AP-2 complex subunit beta (AP2B1) in Homo sapiens [P63010] (entries 1 to 247 of 1239)

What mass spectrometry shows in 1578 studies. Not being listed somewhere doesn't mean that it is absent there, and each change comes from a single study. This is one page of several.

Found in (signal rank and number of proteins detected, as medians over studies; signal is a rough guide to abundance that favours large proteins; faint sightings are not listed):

- Tig120 fibroblasts: #84 of 3500 (1 study)
- BJ fibroblasts: #79 of 2500 (1 study)
- fibroblasts (Homo sapiens with Human betaherpesvirus 5): #140 of 6900 (1 study)
- valve interstitial cells: #150 of 7600 (1 study)
- SU.86.86 cells: #160 of 7900 (1 study)
- LM2 cells: #160 of 7400 (1 study)
- HFFF-TERT fibroblasts (Homo sapiens with Vaccinia virus): #150 of 6900 (2 studies, 83 to 220)
- COR-L24 cells: #170 of 8500 (1 study)
- kidney tubular epithelial cells: #180 of 9200 (1 study)
- proximal tubular epithelial cells: #150 of 6400 (1 study)
- fibroblasts (Homo sapiens with Murine respirovirus): #160 of 7300 (1 study)
- HFFF-TERT fibroblasts: #160 of 6900 (2 studies, 80 to 230)
- fibroblasts (Homo sapiens with human cytomegalovirus): #150 of 6600 (1 study)
- bladder cancer cell lines: #130 of 4900 (1 study)
- MRC-5 cells (Homo sapiens with Simian adenovirus Y25 with Severe acute respiratory syndrome coronavirus 2): #150 of 5900 (1 study)
- N/TERT-1 keratinocytes: #170 of 6900 (1 study)
- temporal cortex: #140 of 4800 (2 studies, 120 to 160)
- HFFF-TERT fibroblasts (Homo sapiens with human cytomegalovirus): #160 of 5800 (1 study)
- TT cells: #200 of 8100 (1 study)
- cerebral cortex: #150 of 4600 (6 studies, 77 to 370)
- HFF-1 cells (Homo sapiens with Human betaherpesvirus 5): #160 of 5100 (1 study)
- A549 cells (Homo sapiens with Human adenovirus C serotype 5): #170 of 5600 (1 study)
- bone marrow reticulocytes: #96 of 1700 (1 study)
- MEL202 R625G-DEG cells: #200 of 7900 (1 study)
- mesangial cells: #200 of 6800 (1 study)
- midbrain organoids: #160 of 4400 (2 studies, 130 to 200)
- frontal cortex: #150 of 3500 (6 studies, 55 to 300)
- testis: #160 of 3900 (2 studies, 93 to 220)
- HCA2 fibroblasts: #120 of 2000 (1 study)
- lentoid bodies: #240 of 8700 (1 study)
- HFFF-TERT fibroblasts (Homo sapiens with Human betaherpesvirus 5): #220 of 7000 (2 studies, 140 to 310)
- cancer-associated fibroblasts: #220 of 6700 (2 studies)
- hippocampus: #170 of 4100 (4 studies, 87 to 970)
- TIG-3 cells: #220 of 6700 (1 study)
- retinal pigment epithelium: #230 of 7100 (1 study)
- iPSC-derived retinal pigment epithelium: #240 of 7600 (1 study)
- NCI-H1568 cells: #240 of 7200 (1 study)
- dorsolateral prefrontal cortex: #150 of 2800 (1 study)
- A549 cells (Homo sapiens with Simian adenovirus Y25 with Severe acute respiratory syndrome coronavirus 2): #230 of 6400 (1 study)
- A549-hACE2 cells: #240 of 6700 (1 study)
- hepatic stellate cells: #240 of 6400 (1 study)
- HLE-B3 cells: #200 of 4600 (1 study)
- D283 Med cells: #300 of 9600 (1 study)
- dentate gyrus: #210 of 4900 (1 study)
- HFF cells infected with parasites (Toxoplasma gondii with Homo sapiens): #200 of 4000 (1 study)
- A549-hACE2 cells (Homo sapiens with Severe acute respiratory syndrome coronavirus 2): #250 of 6700 (1 study)
- SW1990 cells: #260 of 7000 (1 study)
- K029A cells: #250 of 6600 (1 study)
- dental pulp stem cells: #210 of 4400 (1 study)
- H4 cells: #230 of 5100 (1 study)
- A549 cells (Homo sapiens with Influenza B virus): #230 of 5300 (1 study)
- fibroblasts: #240 of 5700 (6 studies, 110 to 450)
- KYSE-270 cells: #290 of 8300 (1 study)
- prefrontal cortex: #130 of 1600 (3 studies, 100 to 140)
- differentiated neural progenitor cells: #260 of 5900 (1 study)
- WI-38 cells: #170 of 2500 (1 study)
- renal proximal tubular epithelial cells: #300 of 7500 (1 study)
- bone marrow mesenchymal stromal cells: #240 of 4800 (2 studies, 230 to 240)
- Hs 578T cells: #260 of 5600 (2 studies, 250 to 270)
- THP-1 macrophages (Homo sapiens with Vaccinia virus): #290 of 7200 (1 study)
- HFFF2 cells: #280 of 6700 (1 study)
- coronary artery smooth muscle cells: #210 of 3600 (2 studies, 180 to 240)
- Ewing sarcoma cells: #300 of 7300 (1 study)
- foreskin fibroblasts: #190 of 3000 (3 studies, 170 to 500)
- renal proximal tubular epithelial cells (Homo sapiens with BK polyomavirus): #300 of 7500 (1 study)
- olfactory bulb: #190 of 3000 (2 studies, 100 to 280)
- DKFZ-BT66 cells: #270 of 5700 (1 study)
- SCC13 cells: #230 of 4400 (1 study)
- HFFF2 cells (Homo sapiens with Human betaherpesvirus 5): #290 of 6800 (1 study)
- BJ-5ta cells: #280 of 6400 (1 study)
- cerebellum: #220 of 3700 (5 studies, 61 to 450)
- brain: #240 of 4300 (6 studies, 83 to 440)
- intestinal epithelial cell monolayers: #270 of 5500 (1 study)
- SF188 cells: #200 of 2800 (1 study)
- liver sinusoidal endothelial cells: #310 of 6800 (1 study)
- Ewing sarcoma xenograft tumors (Homo sapiens with Mus musculus): #280 of 5600 (1 study)
- internal thoracic artery endothelial cells: #210 of 3000 (1 study)
- HaCaT cells (Homo sapiens with Human alphaherpesvirus 1): #290 of 5800 (1 study)
- PNT1A cells: #280 of 5300 (1 study)
- A-498 cells: #290 of 5300 (2 studies, 200 to 370)
- U251 cells: #290 of 5400 (3 studies, 270 to 540)
- amygdala: #160 of 1700 (1 study)
- DKFZ-BT40 cells: #300 of 5600 (1 study)
- ovarian tumor: #340 of 7300 (3 studies, 320 to 800)
- A549 cells (Homo sapiens with Influenza A virus): #370 of 8600 (3 studies, 270 to 500)
- SGBS preadipocytes: #200 of 2600 (1 study)
- skeletal muscle myotubes: #240 of 3400 (2 studies, 72 to 400)
- iPS cells: #230 of 3400 (5 studies, 150 to 1000)
- craniopharyngioma: #240 of 3600 (1 study)
- carotid atherosclerotic plaque: #160 of 1600 (1 study)
- SKOV3-IP1 cells: #320 of 6300 (1 study)
- middle temporal gyrus: #230 of 3200 (1 study)
- cortical organoids: #290 of 4800 (5 studies, 160 to 690)
- brown adipocytes: #230 of 3100 (1 study)
- temporal lobe: #260 of 3800 (1 study)
- Patu-T cells: #220 of 2800 (1 study)
- iPSC-derived dopaminergic neurons: #400 of 8800 (1 study)
- reticulocytes: #150 of 1200 (1 study)
- SaOS-2 cells: #310 of 5400 (2 studies, 210 to 420)
- iris: #220 of 2800 (1 study)
- induced neurons: #330 of 5900 (5 studies, 170 to 910)
- OECM-1 cells: #350 of 6700 (1 study)
- iPSC-derived myoblasts: #330 of 5700 (1 study)
- LS1034 cells: #390 of 7900 (1 study)
- RERF-LC-KJ cells: #250 of 3300 (1 study)
- pericytes: #350 of 6500 (1 study)
- HFE145 cells: #220 of 2400 (1 study)
- iPSC-derived neuronal cells: #390 of 7600 (1 study)
- iPSC-derived astrocytes: #370 of 6800 (4 studies, 180 to 610)
- hTERT RPE-1 cells: #380 of 7100 (3 studies, 320 to 470)
- olfactory neuroepithelial cells: #240 of 2900 (1 study)
- HCCLM3 cells: #340 of 5800 (1 study)
- mesenchymal stem cells: #310 of 4800 (4 studies, 270 to 440)
- bone marrow-derived mesenchymal stromal cells: #120 of 650 (1 study)
- medulloblastoma tumor: #410 of 8300 (1 study)
- enteroids: #360 of 6300 (1 study)
- MRC-5 cells: #270 of 3500 (3 studies, 120 to 320)
- endothelial cells: #240 of 2700 (2 studies, 120 to 350)
- lymphoblastoid cells: #270 of 3600 (2 studies, 240 to 310)
- PC-3 cells: #330 of 5200 (9 studies, middle half 180 to 540)
- Panc 10.05 cells: #340 of 5500 (1 study)
- bone marrow stromal stem cells: #280 of 3700 (1 study)
- podocytes: #240 of 2700 (2 studies, 200 to 280)
- SK-OV-3 cells: #290 of 3900 (3 studies, 230 to 1800)
- MDA-MB-468 cells: #350 of 5600 (5 studies, 260 to 1200)
- embryoid bodies: #400 of 7200 (1 study)
- gastric cancer cell lines: #410 of 7500 (1 study)
- meibomian gland carcinoma cells: #290 of 3800 (1 study)
- UM-UC-3 cells: #300 of 4100 (2 studies, 240 to 370)
- HPNE cells: #330 of 4900 (1 study)
- WM239A cells: #400 of 7200 (1 study)
- osteoblasts: #400 of 7100 (1 study)
- iPSC-derived cortical neurons: #360 of 5500 (2 studies, 86 to 620)
- GAMG cells: #400 of 7000 (2 studies, 160 to 650)
- substantia nigra: #270 of 3200 (4 studies, 75 to 330)
- cultured cancer cells: #440 of 8300 (1 study)
- iPSC-derived neural cells: #440 of 8300 (1 study)
- dermal lymphatic endothelial cells: #330 of 4600 (1 study)
- bone marrow stromal cells: #260 of 2800 (2 studies, 240 to 280)
- sensorimotor cortex: #280 of 3200 (1 study)
- KM12L4a cells: #370 of 5600 (1 study)
- cerebral organoids: #370 of 5400 (9 studies, middle half 250 to 870)
- trophoblast stem cells: #340 of 4400 (1 study)
- occipital cortex: #320 of 3800 (1 study)
- RPTEC/TERT1 cells: #300 of 3300 (2 studies, 280 to 320)
- AC16 cells (Homo sapiens with Severe acute respiratory syndrome coronavirus 2): #340 of 4400 (1 study)
- breast cell lines: #250 of 2300 (1 study)
- parietal cortex: #320 of 3700 (1 study)
- UPMM3 cells: #300 of 3200 (1 study)
- MCF7-TR cells: #290 of 3100 (1 study)
- trophectoderm stem cells: #280 of 3000 (1 study)
- myoblasts (Homo sapiens with Zika virus): #300 of 3300 (1 study)
- UPMM2 cells: #290 of 3000 (1 study)
- pancreatic duct-like organoids: #380 of 5200 (2 studies, 200 to 560)
- SW1710 cells: #260 of 2500 (1 study)
- LX-2 cells: #450 of 7300 (2 studies, 290 to 610)
- gingival fibroblasts (Homo sapiens with Human alphaherpesvirus 1): #380 of 5200 (1 study)
- low-grade serous ovarian carcinoma cell lines: #400 of 5500 (1 study)
- HSMM-C3 cells: #340 of 4100 (1 study)
- A549 cells (Homo sapiens with Severe acute respiratory syndrome coronavirus 2): #340 of 4100 (4 studies, 220 to 560)
- brain parenchyma: #130 of 570 (1 study)
- HMC3 cells: #490 of 8200 (1 study)
- cervical squamous cell carcinoma cells: #430 of 6300 (1 study)
- medulloblastoma: #470 of 7700 (2 studies, 390 to 560)
- tumor pericytes: #400 of 5600 (1 study)
- iPSC-derived cardioids: #370 of 4600 (1 study)
- paraganglioma: #320 of 3500 (1 study)
- acute myeloid leukemia cells: #360 of 4300 (1 study)
- hTERT-BJ-5ta fibroblasts: #260 of 2300 (1 study)
- embryonic stem cells: #460 of 7100 (6 studies, 130 to 820)
- myoblasts: #290 of 2700 (2 studies, 260 to 310)
- peripheral blood leukemia cells: #420 of 5600 (3 studies, 410 to 520)
- KM12 cells: #410 of 5500 (2 studies, 320 to 500)
- placental villi (Homo sapiens with Zika virus): #310 of 3200 (1 study)
- GSC456 glioblastoma stem cells: #470 of 7000 (1 study)
- adrenal medulla: #280 of 2400 (1 study)
- A549 cells: #440 of 6200 (30 studies, middle half 270 to 660)
- HUVEC: #440 of 6000 (7 studies, 160 to 1200)
- urothelial cells: #490 of 7500 (1 study)
- urothelial cells (Homo sapiens with BK polyomavirus): #490 of 7500 (1 study)
- dermal fibroblasts: #420 of 5300 (10 studies, middle half 310 to 660)
- MFM223 and MDA-MB-231 cells: #480 of 6900 (1 study)
- ovarian carcinoma: #380 of 4400 (1 study)
- HBLAK cells: #280 of 2400 (1 study)
- stem cell-derived cerebral organoids: #430 of 5600 (1 study)
- iPSC-derived cardiac cells: #480 of 6800 (1 study)
- neural stem cell spheroids: #300 of 2600 (1 study)
- placental villi: #330 of 3200 (1 study)
- alveolar type 2 epithelial cells: #300 of 2600 (1 study)
- iPSC-derived neurons: #470 of 6600 (5 studies, 390 to 940)
- neural stem cells: #530 of 8400 (2 studies, 480 to 590)
- NCI-H838 cells: #330 of 3100 (1 study)
- N/TERT keratinocytes: #410 of 4700 (1 study)
- SUM159PT cells: #450 of 5600 (5 studies, 190 to 820)
- skin fibroblasts: #380 of 3900 (10 studies, middle half 200 to 430)
- C-28/I2 cells: #370 of 3800 (1 study)
- pancreatic tumor: #430 of 5100 (4 studies, 200 to 740)
- LM3 cells: #440 of 5300 (1 study)
- cholangiocytes: #520 of 7500 (1 study)
- prostate cancer cells: #520 of 7100 (3 studies, 280 to 950)
- naive T cells: #450 of 5400 (1 study)
- SK-N-BE(2) cells (Homo sapiens with Human alphaherpesvirus 3): #460 of 5600 (1 study)
- CD34+ bone marrow cells: #400 of 4100 (1 study)
- mitral valve: #340 of 3000 (1 study)
- myospheres: #310 of 2500 (1 study)
- granulosa cells: #390 of 4000 (4 studies, 200 to 500)
- kidney cortex: #420 of 4600 (2 studies, 260 to 590)
- pluripotent stem cell-derived neurons: #400 of 4100 (1 study)
- premotor cortex: #380 of 3700 (1 study)
- placenta barrier model: #520 of 7000 (1 study)
- U2OS cells: #430 of 4800 (20 studies, middle half 240 to 590)
- RPE1 cells: #340 of 3000 (6 studies, 100 to 630)
- SK-N-SH cells: #360 of 3300 (1 study)
- HFE cells: #260 of 1700 (1 study)
- lung tumor: #440 of 4700 (5 studies, 190 to 1600)
- cerebral thrombus: #150 of 530 (1 study)
- BT-549 cells: #490 of 5900 (4 studies, 180 to 1100)
- low-grade serous ovarian cancer cells: #370 of 3400 (1 study)
- retina: #410 of 4100 (2 studies, 290 to 530)
- EA.hy926 cells: #570 of 7900 (2 studies, 490 to 650)
- HBEC3-KT cells: #440 of 4600 (1 study)
- CD34+ hematopoietic stem/progenitor cells: #540 of 7000 (1 study)
- NCI-H1650 cells: #370 of 3300 (1 study)
- triple-negative breast cancer cells: #310 of 2300 (1 study)
- T-ALL cells: #560 of 7500 (1 study)
- peripheral blood AML blasts: #480 of 5500 (1 study)
- synovial membrane: #540 of 7000 (1 study)
- coronary artery endothelial cells: #360 of 3100 (3 studies, 280 to 580)
- BT-474 cells: #500 of 5800 (4 studies, 340 to 750)
- 2102Ep cells: #370 of 3200 (1 study)
- MO3.13 cells: #270 of 1700 (4 studies, 8 to 550)
- 3D bone model: #380 of 3300 (1 study)
- WaGa cells (Homo sapiens with Merkel cell polyomavirus): #420 of 4200 (1 study)
- THP-1 cells (Homo sapiens with Semliki Forest virus): #460 of 4900 (1 study)
- SUIT-2.028 cells: #280 of 1700 (1 study)
- PSN1 cells: #630 of 8900 (1 study)
- white matter: #300 of 2000 (6 studies, 70 to 520)
- MDA-MB-231 cells: #430 of 4100 (38 studies, middle half 290 to 680)
- HFF-1 cells: #460 of 4700 (4 studies, 160 to 630)
- glioblastoma tumor: #380 of 3100 (1 study)
- pericytes (Homo sapiens with Human immunodeficiency virus 1 with Severe acute respiratory syndrome coronavirus 2): #540 of 6500 (1 study)
- 293T cells (Homo sapiens with Severe acute respiratory syndrome coronavirus 2): #590 of 7600 (1 study)
- motor cortex: #380 of 3000 (1 study)
- astrocytes (Homo sapiens with Severe acute respiratory syndrome coronavirus 2): #510 of 5600 (1 study)
- breast: #450 of 4200 (4 studies, 430 to 750)
- H1792 cells: #370 of 2900 (1 study)
- SK-N-SH cells (Homo sapiens with Japanese encephalitis virus): #390 of 3200 (1 study)